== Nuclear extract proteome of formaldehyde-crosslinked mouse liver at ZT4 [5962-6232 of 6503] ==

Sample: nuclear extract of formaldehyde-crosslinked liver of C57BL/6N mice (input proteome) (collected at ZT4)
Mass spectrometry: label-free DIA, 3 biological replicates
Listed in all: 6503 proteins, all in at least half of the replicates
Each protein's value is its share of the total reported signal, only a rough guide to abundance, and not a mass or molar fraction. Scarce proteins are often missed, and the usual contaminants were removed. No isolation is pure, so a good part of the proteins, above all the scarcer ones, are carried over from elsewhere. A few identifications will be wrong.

gene,protein id,protein name,amount (ppm)
Arhgef16,Q3U5C8,Rho guanine nucleotide exchange factor 16,3.3
Pld3,O35405,5'-3' exonuclease PLD3,3.3
Calcoco1,Q8CGU1,Calcium-binding and coiled-coil domain-containing protein 1,3.3
Ptp4a1,Q63739,Protein tyrosine phosphatase type IVA 1,3.3
Znf638,Q61464,Zinc finger protein 638,3.3
Rab33b,O35963,Ras-related protein Rab-33B,3.3
Uap1,Q91YN5,UDP-N-acetylhexosamine pyrophosphorylase,3.3
Dennd2b,Q924W7,DENN domain-containing protein 2B,3.3
Fer,P70451,Tyrosine-protein kinase Fer,3.3
Oga,Q9EQQ9,Protein O-GlcNAcase,3.3
Polr3b,P59470,DNA-directed RNA polymerase III subunit RPC2,3.3
Med18,Q9CZ82,Mediator of RNA polymerase II transcription subunit 18,3.3
Rusf1,Q91W34,RUS family member 1,3.3
Ppp1r16a,Q923M0,Protein phosphatase 1 regulatory subunit 16A,3.3
Pepd,Q11136,Xaa-Pro dipeptidase,3.3
Brd1,G5E8P1,Bromodomain-containing protein 1,3.3
Arhgap6,O54834,Rho GTPase-activating protein 6,3.3
Clcn7,O70496,H(+)/Cl(-) exchange transporter 7,3.3
Usp2,O88623,Ubiquitin carboxyl-terminal hydrolase 2,3.3
Ptgr1,Q91YR9,Prostaglandin reductase 1,3.2
Pbdc1,Q9D0B6,Protein PBDC1,3.2
Amot,Q8VHG2,Angiomotin,3.2
B4galt1,P15535,"Beta-1,4-galactosyltransferase 1",3.2
Sbf2,E9PXF8,Myotubularin-related protein 13,3.2
Alg1,Q921Q3,Chitobiosyldiphosphodolichol beta-mannosyltransferase,3.2
Gab1,Q9QYY0,GRB2-associated-binding protein 1,3.2
Cbl,P22682,E3 ubiquitin-protein ligase CBL,3.2
Ccny,Q8BGU5,Cyclin-Y,3.2
Sh3kbp1,Q8R550,SH3 domain-containing kinase-binding protein 1,3.2
Dock10,Q8BZN6,Dedicator of cytokinesis protein 10,3.2
Parvg,Q9ERD8,Gamma-parvin,3.2
Noa1,Q9JJG9,Nitric oxide-associated protein 1,3.2
Irf5,P56477,Interferon regulatory factor 5,3.2
Src,P05480,Proto-oncogene tyrosine-protein kinase Src,3.2
Med30,Q9CQI9,Mediator of RNA polymerase II transcription subunit 30,3.2
Mta3,Q924K8,Metastasis-associated protein MTA3,3.2
Dvl3,Q61062,Segment polarity protein dishevelled homolog DVL-3,3.2
Plpp3,Q99JY8,Phospholipid phosphatase 3,3.2
Rffl,Q6ZQM0,E3 ubiquitin-protein ligase rififylin,3.1
Dtd1,Q9DD18,D-aminoacyl-tRNA deacylase 1,3.1
Fhl2,O70433,Four and a half LIM domains protein 2,3.1
Onecut2,Q6XBJ3,One cut domain family member 2,3.1
Pwp2,Q8BU03,Periodic tryptophan protein 2 homolog,3.1
Hdac10,Q6P3E7,Polyamine deacetylase HDAC10,3.1
Brat1,Q8C3R1,Integrator complex assembly factor BRAT1,3.1
Rxrb,P28704,Retinoic acid receptor RXR-beta,3.1
Card6,E9PWH2,"Caspase recruitment domain family, member 6",3.1
Med11,Q9D8C6,Mediator of RNA polymerase II transcription subunit 11,3.1
Med16,Q6PGF3,Mediator of RNA polymerase II transcription subunit 16,3.1
Mon1a,Q6PDG8,Vacuolar fusion protein MON1 homolog A,3.1
Phf8,Q80TJ7,Histone lysine demethylase PHF8,3.1
Atp6ap2,Q9CYN9,Renin receptor,3.1
Chmp2b,Q8BJF9,Charged multivesicular body protein 2b,3.1
Rab8b,P61028,Ras-related protein Rab-8B,3.1
Gde1,Q9JL56,Glycerophosphodiester phosphodiesterase 1,3.1
Clec1b,Q9JL99,C-type lectin domain family 1 member B,3.1
Tmem63b,Q3TWI9,Mechanosensitive cation channel TMEM63B,3.1
Cntrob,Q8CB62,Centrobin,3.1
Pomt2,Q8BGQ4,Protein O-mannosyl-transferase 2,3.1
Borcs7,Q9CRC6,BLOC-1-related complex subunit 7,3.1
Pard3b,Q9CSB4,Partitioning defective 3 homolog B,3.1
Taf2,Q8C176,Transcription initiation factor TFIID subunit 2,3.1
Mxra7,Q9CZH7,Matrix-remodeling-associated protein 7,3.1
Ptpn14,Q62130,Tyrosine-protein phosphatase non-receptor type 14,3
Med24,Q99K74,Mediator of RNA polymerase II transcription subunit 24,3
Slc25a51,Q5HZI9,Mitochondrial nicotinamide adenine dinucleotide transporter SLC25A51,3
Cbx4,O55187,E3 SUMO-protein ligase CBX4,3
Tarbp2,P97473,RISC-loading complex subunit TARBP2,3
Kctd20,Q8CDD8,BTB/POZ domain-containing protein KCTD20,3
Lyrm9,Q3UN90,LYR motif-containing protein 9,3
Twnk,Q8CIW5,Twinkle mtDNA helicase,3
Klhl22,Q99JN2,Kelch-like protein 22,3
Anapc4,Q91W96,Anaphase-promoting complex subunit 4,3
Mrgbp,Q9DAT2,MRG/MORF4L-binding protein,3
Kptn,Q8VCX6,KICSTOR complex protein kaptin,3
Vamp7,P70280,Vesicle-associated membrane protein 7,3
Impact,O55091,Protein IMPACT,3
Ipmk,Q7TT16,Inositol polyphosphate multikinase,3
Nf2,P46662,Merlin,3
Narf,Q9CYQ7,Nuclear prelamin A recognition factor,3
Hdac4,Q6NZM9,Histone deacetylase 4,3
Qsox2,Q3TMX7,Sulfhydryl oxidase 2,3
Fam120c,Q8C3F2,Constitutive coactivator of PPAR-gamma-like protein 2,3
Naalad2,Q9CZR2,N-acetylated-alpha-linked acidic dipeptidase 2,3
Cd163,Q2VLH6,Scavenger receptor cysteine-rich type 1 protein M130,3
Gns,Q8BFR4,N-acetylglucosamine-6-sulfatase,3
Slc25a21,Q8BZ09,Mitochondrial 2-oxodicarboxylate carrier,2.9
Rnd3,P61588,Rho-related GTP-binding protein RhoE,2.9
F11,Q91Y47,Coagulation factor XI,2.9
Dnajc28,Q8VCE1,DnaJ homolog subfamily C member 28,2.9
Bap1,Q99PU7,Ubiquitin carboxyl-terminal hydrolase BAP1,2.9
Mycbp2,Q7TPH6,E3 ubiquitin-protein ligase MYCBP2,2.9
C1rl,Q3UZ09,Complement C1r subcomponent-like protein,2.9
Aspa,Q8R3P0,Aspartoacylase,2.9
Hmgxb4,Q80Y32,HMG box domain containing 4,2.9
Arhgap32,Q811P8,Rho GTPase-activating protein 32,2.9
Klhl25,Q8R2P1,Kelch-like protein 25,2.9
Tbc1d4,Q8BYJ6,TBC1 domain family member 4,2.9
Parg,O88622,Poly(ADP-ribose) glycohydrolase,2.9
Ncoa1,P70365,Nuclear receptor coactivator 1,2.9
Tbc1d14,Q8CGA2,TBC1 domain family member 14,2.9
Pitpnm1,O35954,Membrane-associated phosphatidylinositol transfer protein 1,2.9
Dnaaf5,B9EJR8,Dynein axonemal assembly factor 5,2.9
Dixdc1,Q80Y83,Dixin,2.9
Prkag2,Q91WG5,5'-AMP-activated protein kinase subunit gamma-2,2.9
Krcc1,Q99JT5,Lysine-rich coiled-coil protein 1,2.9
Spag7,Q7TNE3,Sperm-associated antigen 7,2.8
Adck1,Q9D0L4,AarF domain-containing protein kinase 1,2.8
Tprn,A2AI08,Taperin,2.8
Znf768,Q8R0T2,Zinc finger protein 768,2.8
Hat1,Q8BY71,Histone acetyltransferase type B catalytic subunit,2.8
Stk39,Q9Z1W9,STE20/SPS1-related proline-alanine-rich protein kinase,2.8
Kmt2d,Q6PDK2,Histone-lysine N-methyltransferase 2D,2.8
Aven,Q9D9K3,Cell death regulator Aven,2.8
Cfp,P11680,Properdin,2.8
Cir1,Q9DA19,Corepressor interacting with RBPJ 1,2.8
Znf280d,Q68FE8,Zinc finger protein 280D,2.8
Nacc1,Q7TSZ8,Nucleus accumbens-associated protein 1,2.8
Themis2,Q91YX0,Protein THEMIS2,2.8
Myo1g,Q5SUA5,Unconventional myosin-Ig,2.8
Polr1e,Q8K202,DNA-directed RNA polymerase I subunit RPA49,2.8
Elp6,Q8BK75,Elongator complex protein 6,2.8
Tle4,Q62441,Transducin-like enhancer protein 4,2.7
Pdk4,O70571,"[Pyruvate dehydrogenase (acetyl-transferring)] kinase isozyme 4, mitochondrial",2.7
2310009B15Rik,D3Z1T2,"Isoform of A0A0A6YWI4, RIKEN cDNA 2310009B15 gene",2.7
Fig4,Q91WF7,Polyphosphoinositide phosphatase,2.7
Polr1g,Q76KJ5,DNA-directed RNA polymerase I subunit RPA34,2.7
Ripk2,P58801,Receptor-interacting serine/threonine-protein kinase 2,2.7
Nek1,P51954,Serine/threonine-protein kinase Nek1,2.7
Ccpg1,Q640L3,Cell cycle progression protein 1,2.7
P10404,P10404,MLV-related proviral Env polyprotein,2.7
Rbm34,Q8C5L7,RNA-binding protein 34,2.7
Znf655,Q9CZP3,Zinc finger protein 655,2.7
Them6,Q80ZW2,Protein THEM6,2.7
Znf771,Q8BJ90,Zinc finger protein 771,2.7
Pnliprp1,Q5BKQ4,Inactive pancreatic lipase-related protein 1,2.7
Focad,A2AKG8,Focadhesin,2.7
Arl5a,Q80ZU0,ADP-ribosylation factor-like protein 5A,2.7
Rbfa,Q6P3B9,"Putative ribosome-binding factor A, mitochondrial",2.7
Arl14ep,Q8BIX3,ARL14 effector protein,2.7
Wdr20,Q3UWE6,WD repeat domain 20,2.7
Fyttd1,Q91Z49,UAP56-interacting factor,2.7
Atm,Q62388,Serine-protein kinase ATM,2.7
Rabepk,Q8VCH5,Rab9 effector protein with kelch motifs,2.7
Ttc12,Q8BW49,Tetratricopeptide repeat protein 12,2.7
Crebrf,Q8CDG5,CREB3 regulatory factor,2.7
Sparcl1,P70663,SPARC-like protein 1,2.7
Pth1r,P41593,Parathyroid hormone/parathyroid hormone-related peptide receptor,2.6
Vps54,Q5SPW0,Vacuolar protein sorting-associated protein 54,2.6
Mast4,Q811L6,Microtubule-associated serine/threonine-protein kinase 4,2.6
Fam20c,Q5MJS3,Extracellular serine/threonine protein kinase FAM20C,2.6
Fbxo30,Q8BJL1,F-box only protein 30,2.6
Smcr8,Q3UMB5,Guanine nucleotide exchange protein SMCR8,2.6
Ppm1l,Q8BHN0,Protein phosphatase 1L,2.6
Tmprss6,Q9DBI0,Transmembrane protease serine 6,2.6
Slco2b1,Q8BXB6,Solute carrier organic anion transporter family member 2B1,2.6
Znf593,Q9DB42,Zinc finger protein 593,2.6
Naaa,Q9D7V9,N-acylethanolamine-hydrolyzing acid amidase,2.6
Shkbp1,Q6P7W2,SH3KBP1-binding protein 1,2.6
Dhx57,Q6P5D3,Putative ATP-dependent RNA helicase DHX57,2.6
Ube2r2,Q6ZWZ2,Ubiquitin-conjugating enzyme E2 R2,2.6
Tut4,B2RX14,Terminal uridylyltransferase 4,2.6
Poglut2,Q9JHP7,Protein O-glucosyltransferase 2,2.6
2700097O09Rik,Q6PGK3,RIKEN cDNA 2700097O09 gene,2.6
Cdh13,Q9WTR5,Cadherin-13,2.6
Ncoa6,Q9JL19,Nuclear receptor coactivator 6,2.6
Renbp,P82343,N-acylglucosamine 2-epimerase,2.6
Xirp1,O70373,Xin actin-binding repeat-containing protein 1,2.6
Prkab2,Q6PAM0,5'-AMP-activated protein kinase subunit beta-2,2.6
Tdrp,Q8C5P7,Testis development-related protein,2.6
Sdc3,Q64519,Syndecan-3,2.6
Gnpda1,O88958,Glucosamine-6-phosphate deaminase 1,2.6
Smyd2,Q8R5A0,N-lysine methyltransferase SMYD2,2.6
Gmpr,Q9DCZ1,GMP reductase 1,2.6
Pfkp,Q9WUA3,"ATP-dependent 6-phosphofructokinase, platelet type",2.5
Rps6ka5,Q8C050,Ribosomal protein S6 kinase alpha-5,2.5
Irag1,Q9WUX5,"Inositol 1,4,5-triphosphate receptor associated 1",2.5
Fmnl3,Q6ZPF4,Formin-like protein 3,2.5
Trim8,Q99PJ2,E3 ubiquitin-protein ligase TRIM8,2.5
Polr3e,Q9CZT4,DNA-directed RNA polymerase III subunit RPC5,2.5
Bbx,Q8VBW5,HMG box transcription factor BBX,2.5
Retn,Q99P87,Resistin,2.5
Art3,Q8R2G4,Ecto-ADP-ribosyltransferase 3,2.5
Map4k2,Q61161,Mitogen-activated protein kinase kinase kinase kinase 2,2.5
Trpt1,Q8K3A2,tRNA 2'-phosphotransferase 1,2.5
Trpc4,Q9QUQ5,Short transient receptor potential channel 4,2.5
Mplkip,Q9D011,M-phase-specific PLK1-interacting protein,2.5
Tm9sf1,Q9DBU0,Transmembrane 9 superfamily member 1,2.5
Topors,Q80Z37,E3 ubiquitin-protein ligase Topors,2.5
Polr2d,Q9D7M8,DNA-directed RNA polymerase II subunit RPB4,2.5
Itgal,P24063,Integrin alpha-L,2.5
Slc39a4,Q78IQ7,Zinc transporter ZIP4,2.5
Abitram,Q80ZQ9,Protein Abitram,2.5
Sbk2,P0C5K1,Serine/threonine-protein kinase SBK2,2.5
Senp8,Q9D2Z4,Sentrin-specific protease 8,2.5
Gpbp1l1,Q6NZP2,Vasculin-like protein 1,2.5
Tmsb4x/Tmsb10,P20065,Thymosin beta-4,2.5
Atg9a,Q68FE2,Autophagy-related protein 9A,2.5
Slc4a7,Q8BTY2,Sodium bicarbonate cotransporter 3,2.5
Ttyh2,Q3TH73,Protein tweety homolog 2,2.5
Nsmce3,Q9CPR8,Non-structural maintenance of chromosomes element 3 homolog,2.4
Glmn,Q8BZM1,Glomulin,2.4
Mzt2,Q9CQ25,Mitotic-spindle organizing protein 2,2.4
Tes,P47226,Testin,2.4
Ces2g,E9PV38,Carboxylic ester hydrolase,2.4
Zfp362,B1ASA5,Zinc finger protein 362,2.4
Gp5,O08742,Platelet glycoprotein V,2.4
Ttc27,Q8CD92,Tetratricopeptide repeat protein 27,2.4
Mettl17,Q3U2U7,"Ribosome assembly protein METTL17, mitochondrial",2.4
Bst2,Q8R2Q8,Bone marrow stromal antigen 2,2.4
Apc,Q61315,Adenomatous polyposis coli protein,2.4
Pop4,Q9CR08,Ribonuclease P protein subunit p29,2.4
Wdr59,Q8C0M0,GATOR2 complex protein WDR59,2.4
Lin54,Q571G4,Protein lin-54 homolog,2.4
Cpn1,Q9JJN5,Carboxypeptidase N catalytic chain,2.3
Ca14,Q9WVT6,Carbonic anhydrase 14,2.3
Rcl1,Q9JJT0,RNA 3'-terminal phosphate cyclase-like protein,2.3
Dhx37,Q6NZL1,DEAH (Asp-Glu-Ala-His) box polypeptide 37,2.3
Sec22a,Q8BH47,Vesicle-trafficking protein SEC22a,2.3
Pcdh12,O55134,Protocadherin-12,2.3
Sipa1l3,G3X9J0,Signal-induced proliferation-associated 1-like protein 3,2.3
Znf131,Q8K3J5,Zinc finger protein 131,2.3
Exd2,Q8VEG4,Exonuclease 3'-5' domain-containing protein 2,2.3
Npl,Q9DCJ9,N-acetylneuraminate lyase,2.3
Pde8a,O88502,"High affinity cAMP-specific and IBMX-insensitive 3',5'-cyclic phosphodiesterase 8A",2.3
Pdcd7,Q9WTY1,Programmed cell death protein 7,2.3
Hgsnat,Q3UDW8,Heparan-alpha-glucosaminide N-acetyltransferase,2.3
Fam171a1,A2ATK9,"Family with sequence similarity 171, member A1",2.3
Slc22a8,O88909,Organic anion transporter 3,2.3
Trim44,Q9QXA7,Tripartite motif-containing protein 44,2.3
Ear2,P97425,Eosinophil cationic protein 2,2.3
Stxbp5,Q8K400,Syntaxin-binding protein 5,2.3
Zfp36l2,P23949,mRNA decay activator protein ZFP36L2,2.3
Slc16a10,Q3U9N9,Monocarboxylate transporter 10,2.2
Fam20b,Q8VCS3,Glycosaminoglycan xylosylkinase,2.2
Septin1,P42209,Septin-1,2.2
Slc2a9,Q3T9X0,"Solute carrier family 2, facilitated glucose transporter member 9",2.2
Arap2,Q8BZ05,"Arf-GAP with Rho-GAP domain, ANK repeat and PH domain-containing protein 2",2.2
Slfn5,Q8CBA2,Schlafen family member 5,2.2
Mob2,Q8VI63,MOB kinase activator 2,2.2
Mgam,A0A571BF69,Maltase-glucoamylase,2.2
Ccl21a,P84444,C-C motif chemokine 21a,2.2
Cdkal1,Q91WE6,Threonylcarbamoyladenosine tRNA methylthiotransferase,2.2
Hps6,Q8BLY7,BLOC-2 complex member HPS6,2.2
Prkd3,Q8K1Y2,Serine/threonine-protein kinase D3,2.2
Pear1,Q8VIK5,Platelet endothelial aggregation receptor 1,2.2
Dynlt1,P51807,Dynein light chain Tctex-type 1,2.2
Fam3a,Q9D8T0,Protein FAM3A,2.2
Ikbip,Q9DBZ1,Inhibitor of nuclear factor kappa-B kinase-interacting protein,2.2
Nfatc1,O88942,"Nuclear factor of activated T-cells, cytoplasmic 1",2.2
Elmo2,Q8BHL5,Engulfment and cell motility protein 2,2.2
Surf2,P09926,Surfeit locus protein 2,2.2
Slc22a1,O08966,Solute carrier family 22 member 1,2.2
Prob1,A0A087WR45,Proline rich basic protein 1,2.2
Hemk1,Q921L7,MTRF1L release factor glutamine methyltransferase,2.2
Kctd21,Q3URF8,BTB/POZ domain-containing protein KCTD21,2.2
Slc6a13,P31649,Sodium- and chloride-dependent GABA transporter 2,2.1
Was,P70315,Actin nucleation-promoting factor WAS,2.1
Cpb2,Q9JHH6,Carboxypeptidase B2,2.1
Rabggtb,P53612,Geranylgeranyl transferase type-2 subunit beta,2.1
Rapgef6,Q5NCJ4,"Isoform of Q5NCJ0, Rap guanine nucleotide exchange factor (GEF) 6",2.1
Ormdl2,Q9CQZ0,ORM1-like protein 2,2.1
Smg6,P61406,Telomerase-binding protein EST1A,2.1
Ikzf3,O08900,Zinc finger protein Aiolos,2.1
Fam222b,Q6P539,Protein FAM222B,2.1
Zmym2,Q9CU65,Zinc finger MYM-type protein 2,2.1
Asf1a,Q9CQE6,Histone chaperone ASF1A,2.1
Cdan1,Q8CC12,Codanin-1,2.1
Morc3,F7BJB9,MORC family CW-type zinc finger protein 3,2.1
Nova2,A0A1W2P872,RNA-binding protein Nova-2,2.1
Cetn2,Q9R1K9,Centrin-2,2.1